Tripartite motif-containing protein 72 (Trim72) in Rattus norvegicus [A0JPQ4]

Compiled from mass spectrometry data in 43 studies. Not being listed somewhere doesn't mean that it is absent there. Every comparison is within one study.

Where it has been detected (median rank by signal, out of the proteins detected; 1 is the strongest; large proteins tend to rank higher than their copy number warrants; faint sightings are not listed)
- left ventricle | rank 150 of 5400 (1 study)
- right ventricle | rank 150 of 3200 (2 studies, 140 to 160)
- plantaris muscle | rank 110 of 1100 (1 study)
- heart left ventricle | rank 210 of 3300 (5 studies, 94 to 290)
- heart | rank 180 of 2100 (14 studies, middle half 150 to 230)
- gastrocnemius muscle | rank 84 of 400 (1 study)
- cardiomyocytes | rank 250 of 3500 (4 studies, 170 to 730)
- heart ventricle | rank 200 of 2100 (1 study)
- skeletal muscle | rank 230 of 2600 (2 studies, 190 to 270)
- muscle | rank 210 of 1400 (1 study)
- tibialis anterior muscle | rank 160 of 640 (1 study)
- right atrium | rank 550 of 5700 (1 study)
- atrial cardiomyocytes | rank 520 of 4400 (1 study)
- left atrium | rank 630 of 5600 (1 study)
- cardiomyocyte-neuron co-culture | rank 600 of 2500 (1 study)
- cerebrospinal fluid | rank 420 of 990 (1 study)
- biotube graft | rank 890 of 1600 (1 study)
- cardiac fibroblasts | rank 1200 of 2800 (1 study)
- primitive heart tube | rank 2000 of 7100 (1 study)
- cochlea | rank 1100 of 2000 (1 study)
- kidney | rank 2900 of 5100 (1 study)
- INS-1E cells | rank 5200 of 10000 (1 study)

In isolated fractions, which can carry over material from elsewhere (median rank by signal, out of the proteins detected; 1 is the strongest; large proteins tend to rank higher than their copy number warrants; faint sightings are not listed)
- heart, mitochondria | rank 58 of 790 (1 study)
- right ventricle, mitochondria | rank 140 of 2500 (1 study)

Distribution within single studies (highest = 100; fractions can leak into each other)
- right ventricle 100, left ventricle 91, right atrium 15, left atrium 9
- skeletal muscle 100, heart 42
- skeletal muscle 100, kidney 4, lung 3
- fractions of INS-1E cells: cytoplasm 100, whole 37, nucleus 29, membranes 7

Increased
- thapsigargin 200 nM (16 h) vs untreated [rat INS-1E insulinoma cells]: 3x (n=2)
- thapsigargin 200 nM (24 h) vs untreated [rat INS-1E insulinoma cells]: 2.5x (n=2)
- 1 day of differentiation vs undifferentiated myoblasts [membrane-enriched fraction of rat L6 myoblast cell line differentiated into myotubes]: 1.4x (n=3)
- 3 days of differentiation vs undifferentiated myoblasts [membrane-enriched fraction of rat L6 myoblast cell line differentiated into myotubes]: 1.7x (n=3)
- 7-day myotubes vs undifferentiated myoblasts [membrane-enriched fraction of rat L6 myoblast cell line differentiated into myotubes]: 4.9x (n=3)

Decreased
- Tbx18 transduction vs GFP transduction [neonatal rat ventricular myocytes in culture]: 1.4x (n=5)

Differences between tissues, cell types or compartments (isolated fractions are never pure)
- cardiac fibroblasts vs cardiomyocytes [Rattus norvegicus]: 12x lower (n=3)
- cytoplasm vs total lysate [Rattus norvegicus INS-1E cells]: 2.1x higher (n=3)
- membrane fraction vs total lysate [Rattus norvegicus INS-1E cells]: 6.3x lower (n=3)
- left atrium vs left ventricle [heart tissue of rats]: 9.5x lower (n=3)
- skeletal muscle vs liver, both fresh frozen [Rattus norvegicus]: quantified only in muscle frozen (n=4)
- right atrium vs right ventricle [heart tissue of rats]: 6.8x lower (n=3)
- skeletal muscle vs heart [Rattus norvegicus]: 2.8x higher (n=8, technical repeats)
- leg muscle vs kidney [Rattus norvegicus]: 26x higher (n=4)